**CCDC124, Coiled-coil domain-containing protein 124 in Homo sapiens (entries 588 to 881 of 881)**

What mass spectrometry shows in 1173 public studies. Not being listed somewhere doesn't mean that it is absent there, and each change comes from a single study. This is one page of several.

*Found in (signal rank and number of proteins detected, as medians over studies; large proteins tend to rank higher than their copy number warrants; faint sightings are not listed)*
BT-20 cells; no. 2400 of 6000 (2 studies, 2400 to 2500)
ES-2 cells; no. 2200 of 4800 (1 study)
SUIT-2 cells; no. 1500 of 2300 (2 studies, 1300 to 1700)
left ventricle; no. 2200 of 5000 (5 studies, 900 to 3500)
colon; no. 2100 of 4400 (5 studies, 330 to 2500)
vertebra; no. 2400 of 5700 (1 study)
THP-1 macrophages; no. 2200 of 4800 (6 studies, 460 to 2800)
ALL-SIL cells; no. 1800 of 3300 (1 study)
testis; no. 2400 of 5700 (1 study)
myocardium; no. 2500 of 6000 (1 study)
pancreatic cancer cell lines; no. 1900 of 3500 (1 study)
enteroids; no. 2600 of 6300 (1 study)
thymus; no. 1800 of 3100 (1 study)
peripheral blood AML blasts; no. 2400 of 5500 (1 study)
THP-1 cells (Homo sapiens with Mycobacterium marinum); no. 1800 of 3100 (1 study)
HPAC cells; no. 2500 of 6100 (1 study)
HSC-6 cells; no. 1900 of 3200 (1 study)
HFF-1 cells (Homo sapiens with Human betaherpesvirus 5); no. 2300 of 5100 (1 study)
teratoma; no. 1900 of 3400 (1 study)
NIH:OVCAR-3 cells; no. 2300 of 4900 (1 study)
hippocampus; no. 2100 of 4200 (3 studies, 1300 to 2200)
PEO1 cells; no. 2600 of 6300 (1 study)
adipose-derived stem cells; no. 1800 of 3100 (1 study)
SGBS preadipocytes; no. 1700 of 2600 (1 study)
NB1 cells; no. 3000 of 8300 (2 studies, 2300 to 3700)
SNU-423 cells; no. 2700 of 6600 (1 study)
monocyte-derived mature dendritic cells (Homo sapiens with Human alphaherpesvirus 1); no. 2100 of 3900 (1 study)
high-grade glioma; no. 1900 of 3500 (2 studies, 960 to 2900)
HK-2 cells; no. 2300 of 4600 (2 studies, 2200 to 2300)
Hs 578T cells; no. 2500 of 5600 (2 studies, 1500 to 3500)
A673 cells; no. 2600 of 5900 (2 studies, 2300 to 2800)
naive T cells; no. 2400 of 5400 (1 study)
92-1 cells; no. 1800 of 2900 (1 study)
pancreatic ductal adenocarcinoma xenograft (Homo sapiens with Mus musculus); no. 1800 of 2800 (1 study)
iPSC-derived midbrain progenitor cells; no. 2700 of 6700 (1 study)
KURAMOCHI cells; no. 2400 of 5100 (1 study)
stratum corneum; no. 2000 of 3500 (1 study)
kidney tubulointerstitium; no. 2800 of 6800 (1 study)
fibroblasts (Homo sapiens with Human betaherpesvirus 5); no. 2800 of 6900 (1 study)
substantia nigra; no. 2400 of 5000 (2 studies, 1700 to 3200)
endometrium; no. 2200 of 4000 (1 study)
mature monocyte-derived dendritic cells (Homo sapiens with human herpesvirus 1); no. 2100 of 3800 (1 study)
C3A cells; no. 2000 of 3400 (1 study)
THP-1 cells (Homo sapiens with Semliki Forest virus); no. 2400 of 4900 (1 study)
N/TERT-1 keratinocytes; no. 2900 of 6900 (1 study)
cytotrophoblast progenitor cells; no. 1900 of 2900 (1 study)
CaOV3 cells; no. 2400 of 5000 (1 study)
head and neck squamous cell carcinoma tumor; no. 3300 of 9200 (1 study)
colorectal tumor; no. 2700 of 6100 (3 studies, 2300 to 3500)
peripheral blood leukemia cells; no. 2600 of 5600 (3 studies, 2200 to 2600)
DKFZ-BT66 cells; no. 2600 of 5700 (1 study)
Hs 766T cells; no. 1800 of 2700 (1 study)
kidney; no. 2300 of 4200 (4 studies, 1500 to 4200)
LOUCY cells; no. 2200 of 3600 (1 study)
skull; no. 2600 of 5100 (1 study)
H226 cells; no. 2000 of 3100 (1 study)
hepatic stellate cells; no. 2900 of 6400 (1 study)
JHOC-5 cells; no. 3000 of 6900 (2 studies, 2500 to 3500)
fibroblastic foci; no. 1900 of 2700 (1 study)
LN-229 cells; no. 2000 of 2900 (1 study)
heart left ventricle; no. 3000 of 6800 (2 studies, 2700 to 3300)
cardiac organoids; no. 2600 of 5200 (2 studies, 2100 to 3200)
muscle-tendon tissue; no. 2000 of 3000 (1 study)
Purkinje cells; no. 2100 of 3400 (1 study)
skin-derived mast cells; no. 2400 of 4100 (1 study)
hepatocytes; no. 2500 of 4500 (5 studies, 2100 to 2900)
mature monocyte-derived dendritic cells; no. 2300 of 3800 (1 study)
Tig120 fibroblasts; no. 2200 of 3500 (1 study)
iPSC-derived podocytes; no. 2200 of 3400 (1 study)
monocyte-derived macrophages; no. 2800 of 5700 (6 studies, 1600 to 3300)
HEK293T cells (Homo sapiens with Severe acute respiratory syndrome coronavirus 2); no. 2700 of 5200 (1 study)
activated CD4+ T cells; no. 2200 of 3400 (1 study)
liver; no. 2700 of 4800 (9 studies, middle half 2300 to 2800)
memory T cells; no. 2900 of 5500 (1 study)
pancreatic tumor epithelium; no. 2200 of 3200 (1 study)
neutrophils; no. 2400 of 3800 (2 studies, 1600 to 3300)
HBEC3-KT cells; no. 2700 of 4600 (1 study)
skin tumor; no. 3200 of 6500 (1 study)
carotid atherosclerotic plaque; no. 2700 of 4400 (1 study)
monocyte-derived mature dendritic cells (Homo sapiens with Human alphaherpesvirus 2); no. 2500 of 3800 (1 study)
meibomian gland carcinoma cells; no. 2500 of 3800 (1 study)
K029A cells; no. 3300 of 6600 (1 study)
MDA-MB-231-LM2 cells; no. 3000 of 5600 (1 study)
CD4+CCR6+ T cells; no. 2900 of 5000 (1 study)
NCI-H929 cells; no. 3800 of 8500 (1 study)
monocyte-derived mature dendritic cells; no. 2600 of 3900 (1 study)
CD34+ bone marrow cells; no. 2700 of 4100 (1 study)
HCCLM3 cells; no. 3200 of 5800 (1 study)
SU.86.86 cells; no. 3800 of 7900 (1 study)
pelvis; no. 3200 of 5400 (1 study)
interventricular septum; no. 3200 of 5400 (1 study)
intestinal epithelial cell monolayers; no. 3200 of 5500 (1 study)
Hep3B2.1-7 cells; no. 3600 of 6600 (1 study)
synovial membrane; no. 3800 of 7000 (1 study)
white matter; no. 3400 of 5200 (2 studies, 2500 to 4300)
jejunal mucosa; no. 3800 of 6400 (1 study)
placenta barrier model; no. 4000 of 7000 (1 study)
HaCaT cells (Homo sapiens with Human alphaherpesvirus 1); no. 3700 of 5800 (1 study)
temporal cortex; no. 3700 of 5300 (1 study)
SCaBER cells; no. 3700 of 5400 (1 study)
cultured breast cell line; no. 4500 of 6900 (1 study)

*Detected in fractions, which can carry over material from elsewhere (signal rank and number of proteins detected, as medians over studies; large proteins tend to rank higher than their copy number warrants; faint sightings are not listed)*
fibroblasts, ribosomes; no. 64 of 400 (1 study)
stomach, ultrafiltrate below 10 kDa; no. 130 of 1700 (1 study)
SW1353 cells, ribosomes; no. 65 of 360 (1 study)
MDA-MB-231 cells, nucleus; no. 410 of 4600 (1 study)
HL-60 cells, nucleus; no. 290 of 1900 (1 study)
HEK293F cells, cytoplasm; no. 570 of 5700 (1 study)
H1975 cells, culture medium; no. 260 of 1200 (1 study)
MDA-MB-231 cells, membranes; no. 530 of 4300 (1 study)
MDA-MB-231 cells, cytosol; no. 540 of 4200 (1 study)
HEK293 cells, nucleoplasm; no. 540 of 4000 (1 study)
HCC4018 cells, culture medium; no. 330 of 1500 (1 study)
HEK293 cells, culture medium; no. 460 of 2500 (1 study)
HEK293F cells, sucrose cushion pellet; no. 420 of 2000 (1 study)
NCI-H2081 cells, culture medium; no. 350 of 1400 (1 study)
HBEC34-KT cells, culture medium; no. 670 of 5000 (1 study)
Huh7 cells, cytoplasm; no. 720 of 5700 (1 study)
HEK293 cells, Sarkosyl-soluble fraction; no. 560 of 3300 (1 study)
iPSC-derived motor neurons, synaptosomes; no. 560 of 3300 (1 study)
HEK293T cells, microsomes; no. 740 of 5600 (1 study)
umbilical vein endothelial cells, mitochondria (Homo sapiens with Acinetobacter baumannii); no. 520 of 2600 (1 study)
colorectal cancer cell lines, culture medium; no. 660 of 4100 (1 study)
K562 cells, lysosomes; no. 640 of 3700 (1 study)
lung cancer cell lines, culture medium; no. 690 of 4100 (1 study)
WI-26 fibroblasts, culture medium; no. 500 of 2000 (1 study)
BEAS-2B cells, nucleus; no. 670 of 3600 (1 study)
BEAS-2B cells, cytoplasm; no. 710 of 3800 (1 study)
Jurkat cells, nucleus; no. 530 of 1900 (1 study)
hippocampus, RIPA buffer extract; no. 780 of 4200 (1 study)
pancreatic cancer cell lines, culture medium; no. 780 of 4100 (1 study)
HEK293 cells, mitochondria; no. 1000 of 7000 (2 studies, 990 to 1100)
cancer-associated fibroblasts, culture medium; no. 830 of 4100 (1 study)
K562 cells, NP-40-soluble fraction; no. 970 of 5400 (1 study)
KG-1a cells, SMA-resistant membranes; no. 760 of 2700 (1 study)
BLaER1 cells, chromatin; no. 1000 of 4800 (1 study)
iPSC-derived astrocytes, culture medium; no. 840 of 3100 (1 study)
fibroblasts, organelles; no. 1200 of 6700 (1 study)
HEK293 cells, soluble fraction; no. 1000 of 4300 (1 study)
fibroblasts, organelles (Homo sapiens with Murine respirovirus); no. 1300 of 6700 (1 study)
IMR-90 cells, soluble fraction; no. 1300 of 7100 (1 study)
MDA-MB-231 cells, culture medium; no. 860 of 3000 (1 study)
SW480 cells, culture medium; no. 1100 of 5100 (1 study)
hippocampus, lysis buffer extract; no. 1100 of 4300 (1 study)
iPSC-derived cardiac fibroblast matrix, decellularized extracellular matrix; no. 1300 of 5700 (1 study)
engineered vascular tissue, soluble extract; no. 1700 of 8100 (1 study)
HEK293T cells, extracellular vesicles; no. 1200 of 4200 (1 study)
foreskin fibroblasts, cytoplasm; no. 1600 of 5900 (1 study)
fibroblasts, cytosol; no. 1800 of 6100 (1 study)
A549 cells, early endosomes (Homo sapiens with Influenza A virus); no. 2100 of 7400 (1 study)

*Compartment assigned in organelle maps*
ribosome; SGBS adipocytes, THP-1 cells, iNeurons

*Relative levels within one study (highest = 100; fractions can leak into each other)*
haematopoietic and lymphoid cancer cell lines 100, prostate cancer cell lines 52, autonomic ganglia cancer cell lines 50, breast cancer cell lines 49, down to biliary tract cancer cell lines 27
Caki-2 cells 100, ECRF24 cells 82, Caki-1 cells 81, A-498 cells 57, down to ACHN cells 47
UT-7 cells 100, OCI-AML5 cells 93, KG-1a cells 85, PLB-985 cells 83, down to HL-60 cells 28
G-361 cells 100, A375 cells 66, RPMI-7951 cells 64, SH-4 cells 53, down to SK-MEL-3 cells 34
TT cells 100, COR-L24 cells 59, KYSE-270 cells 43, SU.86.86 cells 19
HEK293T cells 100, SK-N-AS cells 64, Jurkat cells 64, CAL-33 cells 36
HEK293T cells 100, HCT116 cells 80, U2OS cells 52, RPE1 cells 52
PH5CH hepatocytes 100, SNU-387 cells 78, HLE cells 72, Huh7 cells 70, down to HepG2 cells 30
SW1990 cells 100, MIA PaCa-2 cells 48, PANC-1 cells 33, Panc 10.05 cells 31, down to HPAC cells 27
PH5CH-LTm cells 100, PH5CH cells 99, PH5CM-LTb1 cells 90, SNU-387 cells 76, down to HepG2 cells 29
GIN31 cells 100, GIN8 cells 68, GIN28 cells 51, astrocytes 40
IGROV1 cells 100, SK-OV-3 cells 99, OVSAHO cells 92, A2780 cells 55, down to JHOC-5 cells 37
bone marrow reticulocytes 100, reticulocytes 84
fractions of neural stem cells: nucleus 100, whole 39, cytosol 29
MOLM-16 cells 100, K562 cells 50, NOMO-1 cells 32
fractions of HEK293T cells: microsomes 100, whole 72, REEP5-positive ER membrane vesicles 36
fractions of HEK293T cells: microsomes 100, whole 76, SEC61b-positive ER membrane vesicles 26

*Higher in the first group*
human A375 melanoma cells | vemurafenib (24 h) vs untreated | 1.5x (n=3)
human acute myeloid leukaemia cells | TGS1 knockdown vs control shRNA | 1.8x (n=3)
primary B cells isolated from human peripheral blood and cultured | EBV infection (2 days) vs uninfected | 1.6x (n=3)
primary B cells isolated from human peripheral blood and cultured | EBV infection (4 days) vs uninfected | 1.6x (n=3)
primary B cells isolated from human peripheral blood and cultured | EBV infection (7 days) vs uninfected | 1.7x (n=3)
primary B cells isolated from human peripheral blood and cultured | EBV infection (14 days) vs uninfected | 1.6x (n=3)
primary B cells isolated from human peripheral blood and cultured | EBV infection (28 days) vs uninfected | 1.4x (n=3)
surgically resected breast tissue from patients with triple-negative breast cancer | triple-negative breast tumor vs matched adjacent non-tumor tissue | 1.8x (n=9)
human Calu-3 cells | SARS-CoV-2 infection (24 h) vs mock | 1.3x (n=3)
primary chronic lymphocytic leukemia B cells from peripheral blood of patients, cultured ex vivo | 48 h after BCR stimulation vs before stimulation | 1.6x (n=6)
patient-derived GNS166 glioma stem cells cultured as adherent neural stem cell cultures | 5 µM FRB44 vs untreated | 2.2x (n=4)
patient-derived GNS166 glioma stem cells cultured as adherent neural stem cell cultures | 5 µM FRB56 vs untreated | 2.1x (n=4)
human Ff-I01 iPSCs differentiated into hepatocyte-like cells in 2D culture | day 4 of differentiation vs day 0 iPSCs | 1.8x (n=2)
human K029A melanoma cells | chronic BRAF-inhibitor resistant vs parental, both DMSO-treated | 1.6x (n=3)
NP-40-soluble proteins of human K562 cells | heat shock (1 h recovery) vs mock shock | 1.3x (n=3)
immortalized human KM155C25 skeletal muscle satellite cells | differentiation day 4 (96 h) vs proliferating myoblasts (day -1) | 1.3x (n=3)
RNA-crosslinked protein interphase (OOPS) from human KU812 cells | RUNX1 depletion vs control | 1.5x (n=3)
liver tissue from patients with hepatocellular carcinoma | hepatocellular carcinoma tumor vs adjacent non-tumor tissue | 1.9x (n=124)
IL-2 expanded human MAIT cells isolated from blood and cultured | stimulation (anti-CD3/CD28, IL-12, IL-18, 18 h) vs IL-2 only | 1.6x (n=4)
serum-free culture medium of human MDA-MB-231 breast cancer cells | palbociclib (7 days) vs DMSO | 1.4x (n=3)
human MDA-MB-231 breast cancer cells vs human MCF-10A breast epithelial cells | MDA-MB-231 triple-negative breast cancer cells vs non-tumorigenic MCF-10A cells | 1.5x (n=9)
WHO grade I meningioma tumour tissue from patients | formalin-fixed paraffin-embedded vs fresh frozen preservation | 3.3x (n=8)
primary human myotubes differentiated in culture from skeletal muscle myoblasts in serum-free medium | IGF1 supplementation vs none, day 8 of differentiation | 1.9x (n=4)
primary human myotubes differentiated in culture from skeletal muscle myoblasts in serum-free medium | day 10 vs day 1 of differentiation, with IGF1 | 2x (n=4)
human induced pluripotent stem cell-derived retinal pigment epithelium monolayers | 48 h after enzymatic dissociation vs undissociated monolayer | 1.4x (n=3)
uterine fibroid tissue from women undergoing surgery vs uterine myometrium tissue from women undergoing surgery for uterine fibroids | fibroid vs myometrium | 1.3x (n=39)

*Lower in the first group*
human 22Rv1 prostate cancer cells | PeS-9 (4 µM, 48 h) vs DMSO vehicle | 1.8x (n=3)
human 22Rv1 prostate cancer cells vs human RWPE-1 benign prostate epithelial cells | 22Rv1 prostate cancer cells vs benign RWPE-1 cells, both in MEM | 2.3x (n=3)
cultured human cells | FBL knockdown vs scrambled control, 96 h | 1.5x (n=3)
human neocortex-derived neuroepithelial stem cell cultures | 30 days of differentiation vs undifferentiated stem cells | 1.8x (n=3)
human neocortex-derived neuroepithelial stem cell cultures | 60 days of differentiation vs undifferentiated stem cells | 18x (n=3)
human neocortex-derived neuroepithelial stem cell cultures | 90 days of differentiation vs undifferentiated stem cells | 2.9x (n=3)
human neocortex-derived neuroepithelial stem cell cultures | 120 days of differentiation vs undifferentiated stem cells | 1.8x (n=2)
human DLD-1 colorectal cancer cells | WEHI-092 (10 µM, 6 h) vs DMSO | 1.6x (n=5)
human DLD-1 colorectal adenocarcinoma cells | WEHI-092 (6 h) vs DMSO | 1.6x (n=5)
human GSC456 glioblastoma stem cells | YRDC knockdown vs control knockdown, both in high threonine medium | 1.4x (n=4)
human HAP1 cells | IFNα2a vs untreated, in USP18 knockout | 1.5x (n=3)
human HCC827 lung adenocarcinoma cells | gefitinib-resistant HCC827/GR vs parental HCC827 | 1.6x (n=3)
urea-soluble insoluble fraction of human HEK293 cells transfected with huntingtin exon 1 constructs | Httex1 72Q vs Httex1 16Q | 2.1x (n=3)
human HEK293T cells | MG132 vs DMSO in complete medium | 1.7x (n=4)
human HEK293T cells | MG132 vs DMSO in cysteine-free medium | 1.9x (n=4)
human HEK293T cells | MARCHF6 knockout vs non-targeting control | 1.3x (n=3)
CD34-positive hematopoietic stem cells from mobilized peripheral blood of healthy donors, expanded in vitro | 14 days on 3D PDMS scaffolds vs day 0 | 1.5x (n=4)
human induced pluripotent stem cells undergoing hepatogenic differentiation | day 12 of HC3X differentiation vs day 0 undifferentiated | 1.7x (n=4)
human induced pluripotent stem cells undergoing hepatogenic differentiation | day 20 of HC3X differentiation vs day 0 undifferentiated | 4x (n=4)
human HFF-1 foreskin fibroblasts | HCMV infection (72 h) vs mock, in wild-type cells | 1.7x (n=4)
human HFF-1 foreskin fibroblasts | HCMV infection (48 h) vs mock, in ZAP knockout cells | 1.7x (n=4)
human HMC3 microglial cells | narciclasine (24 h) vs DMSO | 1.5x (n=3)
H9 human embryonic stem cells differentiating into induced neurons by NGN2 induction | day 1 vs day 0 of neuronal differentiation | 1.5x (n=2)
H9 human embryonic stem cells differentiating into induced neurons by NGN2 induction | day 2 vs day 0 of neuronal differentiation | 1.4x (n=2)
H9 human embryonic stem cells differentiating into induced neurons by NGN2 induction | day 4 vs day 0 of neuronal differentiation | 1.4x (n=2)
H9 human embryonic stem cells differentiating into induced neurons by NGN2 induction | day 6 vs day 0 of neuronal differentiation | 1.5x (n=2); this study has 3 more such comparisons
human iPSC-derived cells carrying doxycycline-inducible NGN2, cultured feeder-free | day 7 of neuronal induction vs undifferentiated iPSCs | 2x (n=3)
human iPSC-derived cells carrying doxycycline-inducible NGN2, cultured feeder-free | day 14 of neuronal induction vs undifferentiated iPSCs | 2.4x (n=3)
decellularized extracellular matrix deposited by iPSC-derived cardiac fibroblasts | pro-fibrotic conditions (no bFGF, higher seeding density) vs control (bFGF) | 2x (n=3)
human iPSC-derived cardiomyocytes | day 60 vs day 5 of maturation, wild type | 3.3x (n=3)
human iPSC-derived cardiomyocytes | day 60 vs day 5 of maturation, cTnC D65A mutant | 7.7x (n=3)
human iPSC-derived (KOLF2.1J) neurons differentiated for 21 days | HSV-1 (MOI 0.1, 5 days) vs mock infection | 2.6x (n=3)
human iPSC-derived (KOLF2.1J) neurons differentiated for 21 days | HSV-1 (MOI 1, 5 days) vs mock infection | 6.6x (n=3)
human jejunal enteroids derived from adult stem cells | basal-out suspension culture vs Matrigel culture, both in differentiation medium for 6 days | 2.7x (n=4)
human jejunal enteroids derived from adult stem cells | apical-out suspension culture vs Matrigel culture, both in differentiation medium for 6 days | 9.7x (n=4)
human LNCaP prostate cancer cells vs human RWPE-1 benign prostate epithelial cells | LNCaP prostate cancer cells vs benign RWPE-1 cells, both in MEM | 2.5x (n=3)
human MDA-MB-231 breast cancer cells | palbociclib (7 days) vs DMSO, in serum-containing medium | 1.4x (n=2)
human MDA-MB-231 breast cancer cells | FT709 (10 µM, 24 h) vs DMSO | 1.5x (n=4)
primary human myotubes differentiated in culture from skeletal muscle myoblasts in serum-free medium | IGF1 supplementation vs none, day 1 of differentiation | 1.8x (n=4)
human NCI-H1944 lung adenocarcinoma cells | IFN-γ (48 h) vs no IFN-γ, both with negative control siRNA | 1.3x (n=3)
pancreatic cells differentiated in vitro from human embryonic stem cell line HUES8 | day 59 duct-like organoids vs day 13 pancreatic progenitors | 1.4x (n=3)
human PaTu-8902 pancreatic cancer cells | 500 nM brequinar (7 days) vs DMSO | 1.3x (n=3)
human PaTu-8902 pancreatic cancer cells | 5 uM brequinar (7 days) vs DMSO | 1.7x (n=3)
human PC3 prostate cancer cells vs human RWPE-1 benign prostate epithelial cells | PC3 prostate cancer cells vs benign RWPE-1 cells, both in MEM | 1.9x (n=3)
human ReNcell neural stem cells differentiated into neurons | day 18 vs day 0 of neuronal induction, 2D culture | 1.5x (n=2)
human ReNcell neural stem cells differentiated into neurons | day 8 vs day 0 of neuronal induction, 3D culture | 1.4x (n=2)
human ReNcell neural stem cells differentiated into neurons | day 18 vs day 0 of neuronal induction, 3D culture | 2.3x (n=2)
human SH-SY5Y neuroblastoma cells | retinoic acid (7 days) vs vehicle | 1.6x (n=3)
human SW620 colorectal adenocarcinoma cells vs human SW480 colorectal adenocarcinoma cells | SW620 vs SW480 cells | 1.5x (n=3)
XRNAX interphase extracts from KSHV-infected human TREx-BCBL1-RTA cells | lytic reactivation vs latent, both UV-crosslinked | quantified only in latent UV (n=2)
human naive pluripotent stem cells differentiated in 2D culture toward trophectoderm | 2% DMSO vs N2B27 medium without DMSO | 1.6x
human U1 promonocytic cells latently infected with HIV-1 | DON vs untreated | 1.3x (n=3)
culture supernatant of human U937 cells | TNF plus Smac mimetic plus IDN-6556 (3 h) vs untreated | 1.7x (n=4)
culture supernatant of human U937 cells | TNF plus Smac mimetic plus IDN-6556 (7 h) vs untreated | 2.2x (n=4)
culture supernatant of human U937 cells | IDN-6556 added to TNF plus Smac mimetic (7 h) | 2.1x (n=4)
human U937 promonocytic cells | DON vs untreated | 1.4x (n=3)
human U937 promonocytic cells | DON plus prostratin vs untreated | 1.5x (n=3)

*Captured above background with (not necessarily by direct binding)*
affinity purifications from human cells expressing SARS-CoV-2 Nsp1 | Nsp1 pull-down vs control pull-down | 7.9x (n=3)
streptavidin bead pull-downs from lysates of differentiated human KM571 muscle cells | LNA phosphorothioate SSO pull-down vs beads alone | 7.6x (n=3)
streptavidin pull-downs of biotinylated proteins from human HCT116 cells | BioID2-CLUH vs GFP-BioID2 | 3.2x (n=3)
UV-crosslinked human HCT116 cells, RNA-crosslinked proteins released by targeted RNase H digestion | RNase H digestion of 28S rRNA vs no RNase H | 2.7x (n=5)
UV-crosslinked human HCT116 cells, RNA-crosslinked proteins released by targeted RNase H digestion | RNase H digestion of full-length 45S rRNA vs no RNase H | 3x (n=4)
streptavidin pull-downs of biotinylated proteins from human HEK293 Flp-In T-REx cells carrying BirA*-FLAG-HDLBP | BirA*-FLAG-HDLBP induced (doxycycline) vs uninduced, both with biotin | quantified only in HDLBP BioID (n=2)
StrepTactin pull-downs from human HEK293 Flp-In T-REx cells | wild-type FUBI-eS30-StHA pull-down vs HASt-GFP pull-down | 18x (n=3)
StrepTactin pull-downs from human HEK293 Flp-In T-REx cells | G73,74A FUBI-eS30-StHA pull-down vs HASt-GFP pull-down | 16x (n=3)
StrepTactin pull-downs from human HEK293 Flp-In T-REx cells | G74V FUBI-eS30-StHA pull-down vs HASt-GFP pull-down | 12x (n=3)
pull-downs with recombinant AMP-Rlig1 from lysates of human HEK293 Rlig1-knockout cells vs pull-downs with beads alone from lysates of human HEK293 Rlig1-knockout cells | AMP-Rlig1 pull-down vs bead control, menadione-treated cells | 3.6x (n=3)
immunoprecipitates from Dicer-knockout HEK293T cells stably expressing FLAG-HA-tagged human DICER | anti-HA DICER IP vs anti-MYC control IP, both mock-infected | 6.3x (n=3, technical repeats)
StrepII pull-downs from human HEK293T cells | StrepII-GIGYF2 pull-down with RNase A vs mock transfection beads | 3.8x (n=3)
streptavidin pull-downs of biotinylated proteins from human HEK293T cells | APEX2-HspB2 with equimolar HspB3 vs APEX2-NLS control | 2.7x (n=2)
anti-FLAG pull-downs from human HEK293T cells | RPL19-9xFLAG pull-down vs parental HEK293T pull-down | 14x (n=4)
anti-FLAG pull-downs from human HEK293T cells | RPL28-9xFLAG pull-down vs parental HEK293T pull-down | 14x (n=4)
GFP-Trap pull-downs from human hTERT-RPE1 cells stably expressing GFP-WDFY2 vs GFP-Trap pull-downs from human hTERT-RPE1 cells stably expressing GFP | GFP-WDFY2 pull-down vs GFP alone | 7.3x (n=3)
RNA pull-downs from differentiated primary human skeletal muscle myotubes | TMEM9B-AS1 RNA pull-down vs negative control RNA pull-down | 12x (n=3)
streptavidin pull-downs from human NB4 promyelocytic leukemia cells differentiated with ATRA for 7 days | BirA-KINDLIN3 vs wild type, both with biotin | 3.4x (n=3)
RIME pull-downs from human OCI-Ly7 lymphoma cells | anti-BCOR pull-down vs rabbit IgG, DMSO-treated cells | 2.1x (n=4)

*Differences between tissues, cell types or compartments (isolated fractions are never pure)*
laser-capture microdissected formalin-fixed lung tissue from humans | fibroblastic foci vs IPF alveoli | 1.9x lower (n=12)
Homo sapiens foreskin fibroblasts | nuclear vs cytoplasmic fraction, mock-infected | 2.7x lower (n=3)
Homo sapiens HEK293F cells | nuclear fraction vs cytoplasmic fraction | 4.3x lower (n=4)
human HEK293T cells expressing cleavable epitope-tagged REEP5 | microsomes vs cell lysate | 1.3x higher (n=3)
Homo sapiens | HepG2 cells vs PH5CH hepatocytes | 3.4x lower (n=3)
Homo sapiens | Huh-7 Lunet hepatoma cells vs HEK293 cells | 1.7x lower (n=4)
Homo sapiens | HUVECs vs iPSCs | 2.1x higher (n=3)
Homo sapiens iPSC-derived cortical neurons | neurites vs somata, wild-type ZNF804A | 1.6x higher (n=5)
Homo sapiens | KURAMOCHI vs OVSAHO cells | 2.1x lower (n=6)
Homo sapiens | MCF-7 vs HEK293 cells | 2.4x lower (n=3)
human neural stem cells | nucleus vs whole cell input | 2.4x higher (n=4)
human neural stem cells | nucleus vs cytosol | 3.4x higher (n=4)
Homo sapiens | PC3 vs 22RV1 cells, both vehicle controls in full medium | 2x lower (n=2)
Homo sapiens | subacromial bursa vs supraspinatus tendon | 1.7x lower (n=7)
Homo sapiens | fibroblast-like synoviocytes vs mesenchymal stromal cells | 1.8x lower (n=5)
Homo sapiens | type 2 vs type 1 fibres, before training | 2.2x higher (n=4)

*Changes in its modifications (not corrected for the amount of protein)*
K11 acetylation (Q96CT7): human JJN3 multiple myeloma cells | KANSL2 knockout vs wild type | 1.9x lower (n=4)
S141 phosphorylation (Q96CT7): human A549 cells | HBSS starvation (1 h) vs fed DMEM | 1.7x higher (n=6)
S141 phosphorylation (Q96CT7): human retinal pigment epithelial cells | USP7 inhibitor (2 h) vs untreated | 1.6x higher (n=3)
S141 phosphorylation (Q96CT7): human retinal pigment epithelial cells | okadaic acid vs untreated | 1.9x higher (n=3)
S141 phosphorylation (Q96CT7): human U937 cells (control clones) | TNF (3 h) vs DMSO vehicle | 3x higher (n=7)
S194 phosphorylation (Q96CT7): human BL-2 Burkitt lymphoma cells | 30 min anti-IgM stimulation vs unstimulated, both with DMSO solvent | 2.1x higher (n=2)
T103 phosphorylation (Q96CT7): human retinal pigment epithelial cells | okadaic acid vs untreated | 2.7x higher (n=3)
T116 phosphorylation (Q96CT7): human BL-2 Burkitt lymphoma cells | 30 min anti-IgM stimulation vs unstimulated, both with DMSO solvent | 3.6x lower (n=2)
T116 phosphorylation (Q96CT7): human pluripotent stem cells differentiating into cerebral organoids | 4 days vs 0 min of differentiation | 1.3x lower (n=4)